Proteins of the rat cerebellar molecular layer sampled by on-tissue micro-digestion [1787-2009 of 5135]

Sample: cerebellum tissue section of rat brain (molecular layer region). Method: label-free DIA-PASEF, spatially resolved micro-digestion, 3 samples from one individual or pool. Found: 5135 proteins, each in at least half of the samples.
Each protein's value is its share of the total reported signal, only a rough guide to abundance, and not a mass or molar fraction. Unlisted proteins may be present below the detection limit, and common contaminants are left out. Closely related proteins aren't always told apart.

| gene | name | share (ppm) |
| --- | --- | --- |
| Eif3d | Eukaryotic translation initiation factor 3 subunit D | 53 |
| Mink1 | Misshapen-like kinase 1 | 53 |
| Gad2 | Glutamate decarboxylase 2 | 53 |
| Rbbp9 | Serine hydrolase RBBP9 | 53 |
| Cisd2 | CDGSH iron-sulfur domain-containing protein 2 | 53 |
| Timm9 | Mitochondrial import inner membrane translocase subunit Tim9 | 53 |
| Dlg3 | Disks large homolog 3 | 53 |
| Dnajc11 | DnaJ homolog subfamily C member 11 | 53 |
| Mri1 | Methylthioribose-1-phosphate isomerase | 53 |
| Arhgap32 | Rho GTPase activating protein 32 | 53 |
| Abcf2 | ATP binding cassette subfamily F member 2 | 53 |
| Rpl8 | Large ribosomal subunit protein uL2 | 53 |
| Anp32e | Acidic leucine-rich nuclear phosphoprotein 32 family member E | 53 |
| Wdfy3 | WD repeat and FYVE domain-containing protein 3 | 53 |
| Nfu1 | NFU1 iron-sulfur cluster scaffold homolog, mitochondrial | 53 |
| Clu | Clusterin | 53 |
| Dars1 | Aspartate--tRNA ligase, cytoplasmic | 53 |
| Pfdn4 | Prefoldin subunit 4 | 53 |
| Copb1 | Coatomer subunit beta | 53 |
| Tmem201 | RCG30892 | 53 |
| Ephb1 | Ephrin type-B receptor 1 | 53 |
| Eif2b4 | Translation initiation factor eIF2B subunit delta | 53 |
| Ykt6 | Synaptobrevin homolog YKT6 | 53 |
| Atg9a | Autophagy-related protein 9A | 53 |
| Kpna3 | Importin subunit alpha | 52 |
| Renbp | N-acylglucosamine 2-epimerase | 52 |
| Tomm40 | Mitochondrial import receptor subunit TOM40 homolog | 52 |
| Anxa11 | Annexin | 52 |
| Poldip3 | DNA polymerase delta interacting protein 3 | 52 |
| Nfix | Nuclear factor 1 | 52 |
| Mcrip1 | Mapk-regulated corepressor-interacting protein 1 | 52 |
| Ist1 | IST1 homolog | 52 |
| Yes1 | Tyrosine-protein kinase Yes | 52 |
| Arglu1 | Arginine and glutamate-rich protein 1 | 52 |
| Mpp7 | MAGUK p55 subfamily member 7 | 52 |
| Mtch1 | Mitochondrial carrier homolog 1 | 52 |
| Ddi2 | DNA damage inducible 1 homolog 2 | 52 |
| Tecpr1 | Tectonin beta-propeller repeat-containing protein 1 | 52 |
| Osbpl6 | Oxysterol-binding protein | 52 |
| Lhpp | Phospholysine phosphohistidine inorganic pyrophosphate phosphatase | 52 |
| Glrx | Glutaredoxin-1 | 52 |
| Rcn2 | Reticulocalbin-2 | 52 |
| Cnn3 | Calponin-3 | 52 |
| Mia3 | MIA SH3 domain ER export factor 3 | 51 |
| Fahd2a | Oxaloacetate tautomerase Fahd2a, mitochondrial | 51 |
| Cenpv | Centromere protein V | 51 |
| Rtn4ip1 | NAD(P)H oxidoreductase RTN4IP1, mitochondrial | 51 |
| Prrt2 | Proline-rich transmembrane protein 2 | 51 |
| Eif4g3 | Eukaryotic translation initiation factor 4 gamma, 3 | 51 |
| Diablo |  | 51 |
| Blvrb | Flavin reductase (NADPH) | 51 |
| Snw1 | SNW domain-containing protein 1 | 51 |
| Abhd10 | Palmitoyl-protein thioesterase ABHD10, mitochondrial | 51 |
| Scn7a | Sodium channel protein type 7 subunit alpha | 51 |
| Lap3 | Cytosol aminopeptidase | 51 |
| Emc8 | ER membrane protein complex subunit 8 | 51 |
| Impact | Protein IMPACT | 51 |
| Gucy1a2 | Guanylate cyclase soluble subunit alpha-2 | 51 |
| Trpm3 | Transient receptor potential cation channel subfamily M member 3 | 51 |
| Rap1a | Ras-related protein Rap-1A | 51 |
| Exoc5 | Exocyst complex component 5 | 51 |
| Ephb2 | receptor protein-tyrosine kinase | 51 |
| Sae1 | SUMO-activating enzyme subunit 1 | 51 |
| Hip1 | Huntingtin-interacting protein 1 | 51 |
| Rbm17 | Splicing factor 45 | 51 |
| Rraga/RragB | Ras-related GTP-binding protein A | 51 |
| Kyat1 | Kynurenine--oxoglutarate transaminase 1 | 51 |
| Ubr4 | E3 ubiquitin-protein ligase UBR4 | 50 |
| Sdhc | Succinate dehydrogenase cytochrome b560 subunit, mitochondrial | 50 |
| Cstf2 | Cleavage stimulation factor subunit 2 | 50 |
| Lmcd1 | LIM and cysteine-rich domains protein 1 | 50 |
| Pnn | Pinin | 50 |
| Kctd16 |  | 50 |
| Emc2 | ER membrane protein complex subunit 2 | 50 |
| Rack1 | Small ribosomal subunit protein RACK1 | 50 |
| Rac1 | Ras-related C3 botulinum toxin substrate 1 | 50 |
| Hmgb2 | High mobility group protein B2 | 50 |
| Pgp | Glycerol-3-phosphate phosphatase | 50 |
| Ranbp3 | Ran-binding protein 3 | 50 |
| Gga1 | Golgi associated, gamma adaptin ear containing, ARF binding protein 1 | 50 |
| Plcl2 | Phosphoinositide phospholipase C | 50 |
| Specc1 | Sperm antigen with calponin homology and coiled-coil domains 1 | 50 |
| Srsf10 | Serine and arginine rich splicing factor 10 | 50 |
| Gclm | Glutamate--cysteine ligase regulatory subunit | 50 |
| Ap5z1 | Adaptor related protein complex 5 subunit zeta 1 | 50 |
| Ubtf | Nucleolar transcription factor 1 | 50 |
| Faf2 | FAS-associated factor 2 | 50 |
| Syngap1 | Ras/Rap GTPase-activating protein SynGAP | 50 |
| Rpl26 | Large ribosomal subunit protein uL24 | 50 |
| Golph3 | Golgi phosphoprotein 3 | 50 |
| Pkia | cAMP-dependent protein kinase inhibitor alpha | 50 |
| Tppp3 | Tubulin polymerization-promoting protein family member 3 | 50 |
| Gripap1 | GRIP1-associated protein 1 | 50 |
| Adgrl3 | Adhesion G protein-coupled receptor L3 | 50 |
| ENSRNOG00000063289 |  | 50 |
| Chmp6 | Charged multivesicular body protein 6 | 50 |
| Tmem132a | Transmembrane protein 132A | 49 |
| Prps1 | Ribose-phosphate pyrophosphokinase 1 | 49 |
| Sec14l2 | SEC14-like protein 2 | 49 |
| Rbmx | RNA-binding motif protein, X chromosome | 49 |
| Ppp5c | Serine/threonine-protein phosphatase 5 | 49 |
| Wnk1 | Serine/threonine-protein kinase WNK1 | 49 |
| Nrxn3 | Neurexin-3 | 49 |
| Cops5 | COP9 signalosome complex subunit 5 | 49 |
| Acp6 | Lysophosphatidic acid phosphatase type 6 | 49 |
| Ehd4 | EH-domain containing 4 | 49 |
| Slk | STE20-like serine/threonine-protein kinase | 49 |
| Gtf2i | General transcription factor II-I | 49 |
| Coq6 | Ubiquinone biosynthesis monooxygenase COQ6, mitochondrial | 49 |
| Rrbp1 | Ribosome-binding protein 1 | 49 |
| Hmgn5 | High mobility group nucleosome-binding domain-containing protein 5 | 49 |
| Psmb7 | Proteasome subunit beta type-7 | 49 |
| Gphn | Gephyrin | 49 |
| Adss |  | 49 |
| Isca2 | Iron-sulfur cluster assembly 2 homolog, mitochondrial | 49 |
| Serpinh1 | Serpin H1 | 49 |
| Ipo5 | Importin 5 | 49 |
| Chmp1b2 | Charged multivesicular body protein 1B2 | 49 |
| Chp1 | Calcineurin B homologous protein 1 | 49 |
| Csnk1e | non-specific serine/threonine protein kinase | 49 |
| Lingo3 | RCG29452 | 49 |
| Rpl34 | Large ribosomal subunit protein eL34 | 49 |
| Itih3 | Inter-alpha-trypsin inhibitor heavy chain H3 | 49 |
| Rps2 | Small ribosomal subunit protein uS5 | 48 |
| Dhtkd1 | 2-oxoadipate dehydrogenase complex component E1 | 48 |
| Cald1 | Non-muscle caldesmon | 48 |
| Rimoc1 | RAB7A interacting MON1-CCZ1 complex subunit 1 | 48 |
| Nop58 | Nucleolar protein 58 | 48 |
| Abraxas2 | Similar to KIAA0157 gene product is novel. (Predicted), isoform CRA_b | 48 |
| Kif13b | Kinesin 13B | 48 |
| Ttc9 | Tetratricopeptide repeat protein 9A | 48 |
| Arpin | Arpin | 48 |
| Syap1 | Synapse-associated protein 1 | 48 |
| Mprip | Myosin phosphatase Rho interacting protein | 48 |
| Cnksr2 | Connector enhancer of kinase suppressor of ras 2 | 48 |
| Picalm | Phosphatidylinositol-binding clathrin assembly protein | 48 |
| Mlf2 | Myeloid leukemia factor 2 | 48 |
| Snx18 | Sorting nexin | 48 |
| Arrb1 | Beta-arrestin-1 | 48 |
| Cbln1 | Cerebellin-1 | 48 |
| Sart3 | Spliceosome associated factor 3, U4/U6 recycling protein | 48 |
| Gart | Trifunctional purine biosynthetic protein adenosine-3 | 48 |
| Borcs5 | BLOC-1-related complex subunit 5 | 48 |
| Nudt9 | ADP-ribose pyrophosphatase, mitochondrial | 48 |
| Zfp512 | Zinc finger protein 512 | 48 |
| Eps8l2 | Epidermal growth factor receptor kinase substrate 8-like protein 2 | 48 |
| Dhx30 | ATP-dependent RNA helicase DHX30 | 48 |
| Dgkg | Diacylglycerol kinase gamma | 47 |
| Bax | Apoptosis regulator BAX | 47 |
| Tamm41 | Phosphatidate cytidylyltransferase, mitochondrial | 47 |
| Fundc2 | FUN14 domain-containing protein 2 | 47 |
| Osgep | tRNA N6-adenosine threonylcarbamoyltransferase | 47 |
| Scrn3 | Secernin 3 | 47 |
| Trappc1 | Trafficking protein particle complex subunit 1 | 47 |
| Enoph1 | Enolase-phosphatase E1 | 47 |
| Paip1 | Polyadenylate-binding protein-interacting protein 1 | 47 |
| Preb | Guanine nucleotide-exchange factor SEC12 | 47 |
| Vwa8 | von Willebrand factor A domain-containing protein 8 | 47 |
| Nudt5 | ADP-sugar pyrophosphatase | 47 |
| Gsdme | Gasdermin E | 47 |
| Srsf4 | Similar to Sfrs4 protein (Predicted) | 47 |
| Thtpa | Thiamine-triphosphatase | 47 |
| Plaa | Phospholipase A-2-activating protein | 47 |
| Acat2 | Acetyl-CoA acetyltransferase, cytosolic | 47 |
| Eif3b | Eukaryotic translation initiation factor 3 subunit B | 47 |
| Dnajb4 | DnaJ (Hsp40) homolog, subfamily B, member 4 | 47 |
| Armc1 | Armadillo repeat-containing protein 1 | 47 |
| Daam1 | Disheveled-associated activator of morphogenesis 1 | 47 |
| Hnrnpdl | Heterogeneous nuclear ribonucleoprotein D-like | 47 |
| Wasf3 | Wiskott-Aldrich syndrome protein family member | 47 |
| Ppp1r12c | Protein phosphatase 1 regulatory subunit | 47 |
| Acss2 | Propionate--CoA ligase | 47 |
| Nisch | Nischarin | 47 |
| Ppp1r21 | Protein phosphatase 1 regulatory subunit 21 | 47 |
| Mvp | Major vault protein | 47 |
| Aldh1a1 | Aldehyde dehydrogenase 1A1 | 47 |
| Mta2 | Metastasis-associated gene family, member 2 | 47 |
| Hint3 | Adenosine 5'-monophosphoramidase HINT3 | 47 |
| Fn3krp | protein-ribulosamine 3-kinase | 47 |
| Gpc1 | Glypican-1 | 47 |
| Atp9a | Phospholipid-transporting ATPase | 47 |
| Myg1 | MYG1 exonuclease | 47 |
| Mtx3 |  | 46 |
| Pfdn6 | Prefoldin subunit 6 | 46 |
| Ptbp1 | Polypyrimidine tract-binding protein 1 | 46 |
| Pdk1 | [Pyruvate dehydrogenase (acetyl-transferring)] kinase isozyme 1, mitochondrial | 46 |
| Umps | Uridine 5'-monophosphate synthase | 46 |
| Agpat1 | 1-acyl-sn-glycerol-3-phosphate acyltransferase | 46 |
| Vps52 | Vacuolar protein sorting-associated protein 52 homolog | 46 |
| Arfip2 | Arfaptin-2 | 46 |
| Uchl5 | Ubiquitin carboxyl-terminal hydrolase | 46 |
| Chd4 | Chromodomain-helicase-DNA-binding protein 4 | 46 |
| Cad | Multifunctional protein CAD | 46 |
| Rpl17 | Large ribosomal subunit protein uL22 | 46 |
| Dab2ip | Disabled homolog 2-interacting protein | 46 |
| Armc10 | Armadillo repeat-containing protein 10 | 46 |
| Raly | RALY heterogeneous nuclear ribonucleoprotein | 46 |
| Sh3bgrl | SH3 domain-binding glutamic acid-rich-like protein 1 | 46 |
| Tanc1 | Protein TANC1 | 46 |
| Vcpip1 | Deubiquitinating protein VCPIP1 | 46 |
| Myo1c | Unconventional myosin-Ic | 46 |
| Ptpn23 | Tyrosine-protein phosphatase non-receptor type 23 | 46 |
| Apoa1 | Apolipoprotein A-I | 46 |
| Calu | Calumenin | 46 |
| Mavs | Mitochondrial antiviral-signaling protein | 46 |
| Aarsd1 | Alanyl-tRNA editing protein Aarsd1 | 46 |
| Homer1 | Homer protein homolog 1 | 46 |
| Htra2 | Serine protease HTRA2, mitochondrial | 46 |
| Mta1 | Metastasis-associated protein MTA1 | 45 |
| Myl3 | Myosin light chain 3 | 45 |
| Gspt1 | G1 to S phase transition 1 | 45 |
| Hmgn2 | Non-histone chromosomal protein HMG-17 | 45 |
| Gabrb3 | Gamma-aminobutyric acid receptor subunit beta-3 | 45 |
| Sgpl1 | Sphingosine-1-phosphate lyase 1 | 45 |
| Pip4k2a | Phosphatidylinositol 5-phosphate 4-kinase type-2 alpha | 45 |
| Vti1b | Vesicle transport through interaction with t-SNAREs homolog 1B | 45 |
| Epha7 | Ephrin type-A receptor 7 | 45 |
| Nop56 | Nucleolar protein 56 | 45 |
| Spcs2 | Signal peptidase complex subunit 2 | 45 |
| Irf2bp1 | Interferon regulatory factor 2 binding protein 1 (Predicted) | 45 |
| Ensa | Alpha-endosulfine | 45 |
| Acyp2 | Acylphosphatase-2 | 45 |
| Ankmy2 | Ankyrin repeat and MYND domain-containing protein 2 | 45 |